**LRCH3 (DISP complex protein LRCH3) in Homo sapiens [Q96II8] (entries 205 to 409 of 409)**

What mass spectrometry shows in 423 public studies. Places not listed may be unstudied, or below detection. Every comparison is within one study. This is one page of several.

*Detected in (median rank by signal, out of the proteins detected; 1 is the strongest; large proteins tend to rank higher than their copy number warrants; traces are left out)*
- vertebra | rank 3600 of 5700 (1 study)
- MCF-7 cells | rank 4100 of 7400 (7 studies, 2400 to 4900)
- SNU-C5 cells | rank 4200 of 8000 (1 study)
- HepG2 cells | rank 4200 of 7800 (11 studies, middle half 3700 to 4700)
- iPSC-derived astrocytes | rank 4000 of 6900 (2 studies, 3500 to 4500)
- iPSC-derived microglia | rank 3900 of 6700 (2 studies, 3400 to 4400)
- adrenal gland | rank 3800 of 6300 (1 study)
- RCC4 cells | rank 3800 of 6300 (1 study)
- H1299 cells | rank 4200 of 7500 (2 studies, 3700 to 4700)
- GSC456 glioblastoma stem cells | rank 4000 of 7000 (1 study)
- Huh7 cells | rank 4200 of 7600 (7 studies, 3800 to 5200)
- SK-MEL-2 cells | rank 3900 of 6600 (1 study)
- SW1990 cells | rank 4100 of 7000 (1 study)
- leukemic stem/progenitor cells | rank 4300 of 7800 (1 study)
- Jurkat cells | rank 4300 of 7700 (5 studies, 2800 to 6300)
- articular chondrocytes | rank 4200 of 7200 (1 study)
- microglia | rank 4200 of 7200 (1 study)
- cholangiocytes | rank 4300 of 7500 (1 study)
- MV4-11 cells | rank 4300 of 7400 (3 studies, 2900 to 4600)
- HFF-1 cells | rank 4200 of 7200 (2 studies, 3700 to 4800)
- NALM-6 cells | rank 4500 of 8100 (1 study)
- U-937 cells | rank 3900 of 6100 (4 studies, 740 to 4600)
- neural progenitor cells | rank 4300 of 7500 (2 studies)
- A375 cells | rank 4500 of 8000 (4 studies, 4100 to 5000)
- KM12C cells | rank 4100 of 6800 (1 study)
- OPM-2 cells | rank 4500 of 8100 (1 study)
- SW620 cells | rank 4300 of 7300 (2 studies, 3600 to 5000)
- T47D cells | rank 3800 of 5800 (2 studies, 3300 to 4400)
- pelvis | rank 3700 of 5400 (1 study)
- CD4+ T cells | rank 4500 of 7700 (2 studies, 4300 to 4600)
- iPSC-derived myoblasts | rank 3800 of 5700 (1 study)
- MFM223 and MDA-MB-231 cells | rank 4200 of 6900 (1 study)
- embryonic stem cells | rank 4900 of 9000 (3 studies, 3900 to 5800)
- HaCaT cells | rank 4700 of 8400 (3 studies, 3100 to 6400)
- DKFZ-BT66 cells | rank 3900 of 5700 (1 study)
- Ramos cells | rank 4200 of 6600 (1 study)
- OVCAR-3 cells | rank 4800 of 8700 (2 studies, 4600 to 5000)
- KCNR cells | rank 4800 of 8700 (1 study)
- A549 cells | rank 4600 of 7700 (10 studies, middle half 4200 to 4800)
- PSN1 cells | rank 4900 of 8900 (1 study)
- EA.hy926 cells | rank 4600 of 7900 (2 studies, 4600 to 4700)
- A549 cells (Homo sapiens with Simian adenovirus Y25 with Severe acute respiratory syndrome coronavirus 2) | rank 4200 of 6400 (1 study)
- A549 cells (Homo sapiens with Influenza A virus) | rank 4900 of 8800 (2 studies, 4200 to 5500)
- NCI-H292 cells | rank 4000 of 6000 (1 study)
- HFFF2 cells (Homo sapiens with Human betaherpesvirus 5) | rank 4300 of 6800 (1 study)
- Ishikawa cells | rank 4300 of 6800 (1 study)
- granulosa cells | rank 4000 of 5700 (1 study)
- LNCaP cells | rank 4300 of 6700 (3 studies, 3900 to 5500)
- valve interstitial cells | rank 4600 of 7600 (1 study)
- iPSC-derived neural cells | rank 4800 of 8300 (1 study)
- tumor | rank 4200 of 6200 (1 study)
- GP2d cells | rank 4400 of 6700 (1 study)
- HUVEC-CS cells | rank 4100 of 5900 (1 study)
- QBI-293 cells | rank 4500 of 7000 (1 study)
- JJN-3 cells | rank 4900 of 8400 (1 study)
- iPSC-derived neurons | rank 4900 of 8200 (2 studies, 4100 to 5700)
- NCI-H1975 cells | rank 4800 of 7900 (1 study)
- melanoma | rank 4700 of 7400 (2 studies)
- induced neurons | rank 4700 of 7600 (3 studies, 4100 to 5300)
- Huh7 cells (Homo sapiens with MERS coronavirus) | rank 4500 of 6900 (1 study)
- NCI-H2030 cells | rank 4400 of 6200 (1 study)
- NB1 cells | rank 5000 of 8300 (2 studies, 3900 to 6200)
- IMR-90 cells | rank 4800 of 7500 (1 study)
- U1 cells (Homo sapiens with Human immunodeficiency virus 1) | rank 4500 of 6400 (1 study)
- H460 cells | rank 4500 of 6500 (1 study)
- kidney | rank 4500 of 6400 (1 study)
- colorectal tumor | rank 5600 of 10000 (1 study)
- iPSC-derived endothelial cells | rank 4600 of 6700 (1 study)
- SW480 cells | rank 4900 of 7400 (4 studies, 2600 to 5700)
- LPS141 cells | rank 4600 of 6600 (1 study)
- MAST109 cells | rank 5300 of 8700 (1 study)
- MEG-01 cells | rank 4900 of 7400 (1 study)
- A549-hACE2 cells | rank 4700 of 6700 (1 study)
- A549-hACE2 cells (Homo sapiens with Severe acute respiratory syndrome coronavirus 2) | rank 4700 of 6700 (1 study)
- N/TERT-1 keratinocytes | rank 4800 of 6900 (1 study)
- iPSC-derived neuronal cells | rank 5000 of 7600 (1 study)
- synovial membrane | rank 4800 of 7000 (1 study)
- HAP1 cells | rank 5200 of 7900 (4 studies, 4500 to 6200)
- SU.86.86 cells | rank 5300 of 7900 (1 study)
- head and neck squamous cell carcinoma tumor | rank 5700 of 9200 (1 study)
- Huh7 cells (Homo sapiens with Severe acute respiratory syndrome coronavirus 2) | rank 5200 of 7600 (1 study)
- DLD-1 cells | rank 5900 of 9300 (2 studies, 5600 to 6200)
- cultured cancer cells | rank 5800 of 8300 (1 study)
- iPSC-derived dopaminergic neurons | rank 5900 of 8800 (1 study)
- ovarian tumor | rank 6100 of 8900 (1 study)
- NCI-H660 cells | rank 6300 of 9500 (1 study)
- prostate cancer cells | rank 6500 of 9600 (1 study)

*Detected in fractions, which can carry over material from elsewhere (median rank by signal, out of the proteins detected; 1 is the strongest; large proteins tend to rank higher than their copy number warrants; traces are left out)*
- fibroblasts, organelles (Homo sapiens with Murine respirovirus) | rank 1100 of 6700 (1 study)
- fibroblasts, organelles | rank 1300 of 6700 (1 study)
- MM.1S cells, cell surface | rank 850 of 2900 (1 study)
- engineered vascular tissue, ECM-enriched extract (guanidine) | rank 2300 of 7800 (1 study)

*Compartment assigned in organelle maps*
- cytosol, including cytoskeleton | HCC827 cells, NCI-H322 cells, U251 cells
- endoplasmic reticulum (UniProt gives cytoplasm) | HEK293 cells, iNeurons

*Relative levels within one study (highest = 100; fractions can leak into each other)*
- haematopoietic and lymphoid cancer cell lines 100, pleura cancer cell lines 80, skin cancer cell lines 76, soft tissue cancer cell lines 73, down to biliary tract cancer cell lines 45
- foreskin fibroblasts 100, embryoid bodies 75, induced pluripotent stem cells 48
- THP-1 cells 100, RS4;11 cells 98, SET-2 cells 97, OCI-AML2 cells 92, down to U-937 cells 35
- G-361 cells 100, SH-4 cells 85, SK-MEL-1 cells 73, RPMI-7951 cells 64, down to A375 cells 37
- KYSE-270 cells 100, COR-L24 cells 57, SU.86.86 cells 8, TT cells 2
- SK-MEL-147 cells 100, BLM cells 97, SK-MEL-2 cells 87, LPS141 cells 71, down to Jurkat cells 21
- MIA PaCa-2 cells 100, PANC-1 cells 86, Panc 10.05 cells 75, SW1990 cells 45, down to AsPC-1 cells 14
- fractions of HEK293T cells: REEP5-positive ER membrane vesicles 100, whole 40, microsomes 39

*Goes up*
- 22Rv1 prostate cancer cells vs benign RWPE-1 cells, both in MEM [human 22Rv1 prostate cancer cells vs human RWPE-1 benign prostate epithelial cells]: 4.8× (n=3)
- embryoid bodies vs iPSCs [embryoid bodies differentiated from human hi12 iPSCs vs human hi12 induced pluripotent stem cells]: 1.5× (n=3)
- gefitinib-resistant HCC827/GR vs parental HCC827 [human HCC827 lung adenocarcinoma cells]: 1.5× (n=3)
- chronic heat stress 39 °C for 1 day vs 37 °C, wild type [human HEK293T cells]: 1.5× (n=3)
- chronic heat stress 39 °C for 4 days vs 37 °C, wild type [human HEK293T cells]: 1.7× (n=3)
- day 4 vs day 0 of neuronal differentiation [H9 human embryonic stem cells differentiating into induced neurons by NGN2 induction]: 1.5× (n=2)
- day 6 vs day 0 of neuronal differentiation [H9 human embryonic stem cells differentiating into induced neurons by NGN2 induction]: 1.5× (n=2)
- day 8 vs day 0 of neuronal differentiation [H9 human embryonic stem cells differentiating into induced neurons by NGN2 induction]: 1.4× (n=2)
- day 10 vs day 0 of neuronal differentiation [H9 human embryonic stem cells differentiating into induced neurons by NGN2 induction]: 1.4× (n=2)
- ATG12 knockout vs wild type [human H9 embryonic stem cell-derived induced neurons at day 20 of differentiation]: 1.4× (n=4)
- LNCaP prostate cancer cells vs benign RWPE-1 cells, both in MEM [human LNCaP prostate cancer cells vs human RWPE-1 benign prostate epithelial cells]: 2.7× (n=3)
- TGF-β1 (10 days) vs untreated [human MCF10A cells]: 1.5× (n=2)
- ONECUT2 induction with doxycycline vs uninduced [human NCI-H510 small cell lung cancer cells with doxycycline-inducible ONECUT2]: 1.6× (n=4)
- PC3 prostate cancer cells vs benign RWPE-1 cells, both in MEM [human PC3 prostate cancer cells vs human RWPE-1 benign prostate epithelial cells]: 7.8× (n=3)
- reconditioning with whole blood vs decellularized [tissue-engineered human veins]: 1.4× (n=15)

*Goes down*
- long-term zinc treatment vs untreated [human 22Rv1 prostate cancer cells]: 1.7× (n=3)
- osteogenic induction for 14 days vs growth medium (day 0), mock control cells [human ASC/TERT1 adipose-derived mesenchymal stem cells carrying an empty vector]: 1.6× (n=3)
- triple-negative breast tumor vs matched adjacent non-tumor tissue [surgically resected breast tissue from patients with triple-negative breast cancer]: 1.5× (n=9)
- cortical organoids (IDMA medium) vs undifferentiated iPSCs [10-week cortical organoids differentiated from human induced pluripotent stem cells vs human induced pluripotent stem cells (UCLiOO017-A-1 line)]: quantified only in iPSC (n=3)
- conversion into adipocyte-like cells vs non-converted fibroblasts [normal human dermal fibroblasts cultured in vitro]: 11× (n=6)
- 14 days of differentiation (PBS) vs undifferentiated [human neural stem cells differentiated in culture for 14 days vs human neural stem cells in culture]: 1.5× (n=3)
- rosiglitazone vs solvent control [adipocytes differentiated in culture from stromal vascular fraction cells of human subcutaneous adipose tissue]: 1.6× (n=7)
- CB039 (24 h) vs DMSO [human HCT-116 colon cancer cells]: 1.8× (n=4)
- indisulam (24 h) vs DMSO [human HCT116 cells]: 2.6× (n=6)
- narciclasine (24 h) vs DMSO [human HMC3 microglial cells]: 1.7× (n=3)
- Torin2 (24 h) vs DMSO [human HMC3 microglial cells]: 1.6× (n=3)
- DMAG-17 (3 days) vs untreated [proliferative early-passage human IMR90 lung fibroblasts]: 2.4× (n=3)
- day 7 of neuronal induction vs undifferentiated iPSCs [human iPSC-derived cells carrying doxycycline-inducible NGN2, cultured feeder-free]: 1.9× (n=3)
- iPSC 201B7 vs parental dermal fibroblasts [human induced pluripotent stem cells 201B7 vs human dermal fibroblasts HDF1388 in culture]: 3.5× (n=3)
- day 10 of neuronal differentiation vs undifferentiated iPSCs [human KOLF2.1J iPSCs differentiated into neurons in culture]: 1.9× (n=5)
- day 14 of neuronal differentiation vs undifferentiated iPSCs [human KOLF2.1J iPSCs differentiated into neurons in culture]: 1.8× (n=5)
- day 21 of neuronal differentiation vs undifferentiated iPSCs [human KOLF2.1J iPSCs differentiated into neurons in culture]: 2.2× (n=5)
- day 28 of neuronal differentiation vs undifferentiated iPSCs [human KOLF2.1J iPSCs differentiated into neurons in culture]: 2× (n=5)
- day 5 vs day 3 of doxycycline-induced NGN3 differentiation [human NGN3-inducible iPSC-derived neurons (NGN3m line) differentiated in culture]: quantified only in Day 3 (n=3)
- day 7 of differentiation vs day 0 iPSCs [human Ff-I01 iPSCs differentiated into hepatocyte-like cells in 2D culture]: 1.4× (n=3)
- chronic BRAF-inhibitor resistant vs parental, both DMSO-treated [human K029A melanoma cells]: 3.1× (n=3)
- tamoxifen-resistant (TAMR) vs parental, both serum-starved and unstimulated [human MCF7 breast cancer cells]: 1.8× (n=3)
- PMA vs untreated [human MO3.13 oligodendroglial cell line]: 1.9× (n=3)
- 5 uM brequinar (24 h) vs DMSO [human PaTu-8988T pancreatic cancer cells]: 1.3× (n=3)
- doxycycline-induced EWSR1-FLI1 knockdown vs untreated [human RD-ES Ewing sarcoma cells with doxycycline-inducible EWSR1-FLI1 shRNA]: 1.5× (n=3)

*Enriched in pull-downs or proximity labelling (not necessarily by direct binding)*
- HA-SARS-CoV ORF9b pull-down vs control pull-down [anti-HA pull-downs from human A549 cells expressing HA-tagged viral proteins]: 7.9× (n=4)
- PIH1D1 BioID vs EGFP BioID, with FBS [streptavidin pull-downs of BioID-labelled proteins from human Flp-In T-REx 293 cells]: 330× (n=3)
- PIH1D1 BioID vs EGFP BioID, starvation [streptavidin pull-downs of BioID-labelled proteins from human Flp-In T-REx 293 cells]: 310× (n=3)
- IQGAP3 promoter region 1 DNA pull-down vs control pull-down [biotinylated DNA pull-downs from nuclear extracts of human glioblastoma stem cells]: quantified only in promoter region 1 (n=2)
- IQGAP3 promoter region 2 DNA pull-down vs control pull-down [biotinylated DNA pull-downs from nuclear extracts of human glioblastoma stem cells]: quantified only in promoter region 2 (n=2)
- TwinStrep-AMPK alpha1 pull-down vs vector control pull-down [Strep affinity pull-downs from human HEK293T cells]: 14× (n=3)
- BirA*-LSD1 pull-down vs BirA*-NLS [streptavidin pull-downs from human HEK293T cells transiently expressing BirA* fusion proteins]: quantified only in LSD1 bait (n=3)
- miniTurbo-CSNK1G1 (30 min biotin) vs miniTurbo-V5 alone (60 min biotin) [streptavidin pull-downs from human HEK293T cells]: quantified only in CK1γ1 bait (n=3)
- miniTurbo-CSNK1G3 (30 min biotin) vs miniTurbo-V5 alone (60 min biotin) [streptavidin pull-downs from human HEK293T cells]: quantified only in CK1γ3 bait (n=3)
- PSMA4-BirA* pull-down vs BirA* alone [streptavidin pull-downs from human HEK293T (Flp-In T-REx 293) cells with tetracycline-induced expression of the biotin ligase BirA*, grown with biotin]: 3.1× (n=4)
- NUDT5-3xFlag pull-down vs untagged control pull-down [anti-FLAG pull-downs from human HEK293T cells]: 2.4× (n=3, technical repeats)
- NUDT5 Y74F-3xFlag pull-down vs untagged control pull-down [anti-FLAG pull-downs from human HEK293T cells]: 2.3× (n=3, technical repeats)
- anti-AAK1 IP from wild-type vs AAK1 knockout cells [anti-AAK1 immunoprecipitates from human hTERT RPE1 cells]: 8.8× (n=4)
- AS25 monobody pull-down vs HA4 Y87A control monobody pull-down [streptavidin pull-downs with biotinylated monobodies from human K562 cell lysate]: 26× (n=3)
- ARNTL pull-down vs IgG, cells in FBS [RIME pull-downs from human LNCaP prostate cancer cells]: 58× (n=4)
- TYK2-TurboID vs TurboID-GFP-NES, no IFN-α2 [streptavidin pull-downs of biotinylated proteins from human MRC-5/hTERT lung fibroblasts expressing TurboID fusions]: 2.6× (n=3)
- TYK2-TurboID vs TurboID-GFP-NES, both with IFN-α2 for 20 min [streptavidin pull-downs of biotinylated proteins from human MRC-5/hTERT lung fibroblasts expressing TurboID fusions]: 2.3× (n=3)
- anti-phospho-STAT3 (Y705) pull-down vs IgG control pull-down, scrambled siRNA [pull-downs from human primary CD4+ T cells differentiated in culture into Th17 cells]: quantified only in Scrambled pSTAT3 (n=4)

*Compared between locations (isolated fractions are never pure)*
- nucleus vs cytosol, resting cells [Homo sapiens CD4+ T cells]: 1.8× higher (n=3)
- fibroblasts vs iPSCs [Homo sapiens]: 2.1× higher (n=3)
- HUVECs vs iPSCs [Homo sapiens]: 3.2× higher (n=3)
- RKO cells vs iPSCs [Homo sapiens]: 1.5× higher (n=3)

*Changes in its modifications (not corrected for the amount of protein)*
- S324 phosphorylation (Q96II8): cisplatin for 24 h vs untreated, V5-CT45 cells [human OVCAR5 ovarian cancer cells]: quantified only in CT45 untreated (n=4)
- S324 phosphorylation (Q96II8): USP7 inhibitor (4 h) vs untreated [human retinal pigment epithelial cells]: 1.4× lower (n=2)
- S324 phosphorylation (Q96II8): okadaic acid vs untreated [human retinal pigment epithelial cells]: 1.3× lower (n=3)
- S352 phosphorylation (Q96II8): 10% serum (10 min) vs untreated [human ML-1 cells]: 1.9× higher (n=4)
- S400 phosphorylation (Q96II8): okadaic acid vs untreated [human retinal pigment epithelial cells]: 5.3× higher (n=3)
- S415 phosphorylation (Q96II8): prostaglandin E2 vs untreated [human primary CD8+ T cells]: 2.2× higher (n=5)
- S415 phosphorylation (Q96II8): glucagon vs vehicle [human hepatocellular carcinoma cells, phosphopeptide-enriched]: 33× higher (n=4)
- S415 phosphorylation (Q96II8): z-VAD-FMK added to carfilzomib vs carfilzomib alone [human MM.1S multiple myeloma cells]: 2.7× higher (n=3)
- S415 phosphorylation (Q96II8): USP7 inhibitor (2 h) vs untreated [human retinal pigment epithelial cells]: 1.6× higher (n=3)
- S415 phosphorylation (Q96II8): USP7 inhibitor (4 h) vs untreated [human retinal pigment epithelial cells]: 1.9× higher (n=2)
- S415 phosphorylation (Q96II8): okadaic acid vs untreated [human retinal pigment epithelial cells]: 2× higher (n=3)
- S415 phosphorylation (Q96II8): 2 µM rosiglitazone vs solvent control [differentiated human SGBS adipocytes at day 12]: 5.1× higher (n=4)
- S415 phosphorylation (Q96II8): differentiated adipocytes (solvent) vs preadipocytes [differentiated human SGBS adipocytes at day 12 vs human SGBS preadipocytes]: 13× lower (n=4)
- S419 phosphorylation (Q96II8): 30 min anti-IgM stimulation vs unstimulated, both with DMSO solvent [human BL-2 Burkitt lymphoma cells]: 2.9× lower (n=2)
- S419 phosphorylation (Q96II8): MRTX1257 (24 h) vs DMSO [human NCI-H358 lung cancer cells]: 1.7× lower (n=4)
- S419 phosphorylation (Q96II8): 10% serum (10 min) vs untreated [human HaCaT cells]: 27× lower (n=4)
- S419 phosphorylation (Q96II8): Salmonella infection (30 min) vs uninfected [human HCT116 cells]: 2.7× lower (n=3)
- S419 phosphorylation (Q96II8): Salmonella infection (2 h) vs uninfected [human HCT116 cells]: 1.9× lower (n=3)
- S419 phosphorylation (Q96II8): activation for 6 h vs unstimulated [human Jurkat T cells]: 1.7× lower (n=3)
- S419 phosphorylation (Q96II8): activation for 18 h vs unstimulated [human Jurkat T cells]: 1.8× lower (n=3)
- S419 phosphorylation (Q96II8): MRTX1257 (24 h) vs DMSO [human MIA PaCa-2 pancreatic cancer cells]: 1.8× lower (n=4)
- S419 phosphorylation (Q96II8): vvDD-IL2 vaccinia virus infection vs mock [human PANC-1 pancreatic carcinoma cells]: 1.6× lower (n=4)
- S419 phosphorylation (Q96II8): copanlisib (24 h) vs vehicle control (24 h) [human pancreatic ductal adenocarcinoma cells]: 2.4× lower (n=3)
- S419 phosphorylation (Q96II8): copanlisib plus subasumstat (24 h) vs vehicle control (24 h) [human pancreatic ductal adenocarcinoma cells]: 2.4× lower (n=3)
- S419 phosphorylation (Q96II8): USP7 inhibitor (2 h) vs untreated [human retinal pigment epithelial cells]: 2.2× higher (n=3)
- S419 phosphorylation (Q96II8): USP7 inhibitor (4 h) vs untreated [human retinal pigment epithelial cells]: 3.4× higher (n=2)
- S419 phosphorylation (Q96II8): okadaic acid vs untreated [human retinal pigment epithelial cells]: 3.4× higher (n=3)
- S419 phosphorylation (Q96II8): 2 µM rosiglitazone vs solvent control [differentiated human SGBS adipocytes at day 12]: 4.5× higher (n=4)
- S419 phosphorylation (Q96II8): 4 days vs 0 min of differentiation [human pluripotent stem cells differentiating into cerebral organoids]: 1.4× lower (n=4)
- S419 phosphorylation (Q96II8): 8 days vs 0 min of differentiation [human pluripotent stem cells differentiating into cerebral organoids]: 1.5× lower (n=4)
- S419 phosphorylation (Q96II8): LB-100 (4 µM, 12 h) vs untreated [human SW-480 colorectal adenocarcinoma cells]: 1.7× higher (n=4)
- S516 phosphorylation (Q96II8): vvDD-IL2 vaccinia virus infection vs mock [human PANC-1 pancreatic carcinoma cells]: 1.4× lower (n=4)
- S516 phosphorylation (Q96II8): USP7 inhibitor (2 h) vs untreated [human retinal pigment epithelial cells]: 1.6× higher (n=3)
- S516 phosphorylation (Q96II8): USP7 inhibitor (4 h) vs untreated [human retinal pigment epithelial cells]: 2.1× higher (n=2)
- S516 phosphorylation (Q96II8): okadaic acid vs untreated [human retinal pigment epithelial cells]: 1.5× higher (n=3)
- S516 phosphorylation (Q96II8): DYRK1A(WT)-SFB overexpression vs parental [human RPE-1 retinal pigment epithelial cells]: 3× lower (n=4)
- S516 phosphorylation (Q96II8): kinase-dead DYRK1A(K188R)-SFB vs wild-type DYRK1A-SFB overexpression [human RPE-1 retinal pigment epithelial cells]: 3.7× higher (n=4)
- S516 phosphorylation (Q96II8): 4 days vs 0 min of differentiation [human pluripotent stem cells differentiating into cerebral organoids]: 1.4× lower (n=4)
- S516 phosphorylation (Q96II8): 8 days vs 0 min of differentiation [human pluripotent stem cells differentiating into cerebral organoids]: 1.4× lower (n=4)
- S583 phosphorylation (Q96II8): 10% serum (10 min) vs untreated [human cardiac myocytes (HCM) in culture]: 3× higher (n=4)
- Y490 phosphotyrosine (Q96II8): BTK L528W vs wild-type BTK, both DMSO-treated [human TMD8 lymphoma cells expressing BTK]: 1.5× lower (n=2)
- Y595 phosphorylation (Q96II8): 10% serum (10 min) vs untreated [human ML-1 cells]: 8.2× higher (n=4)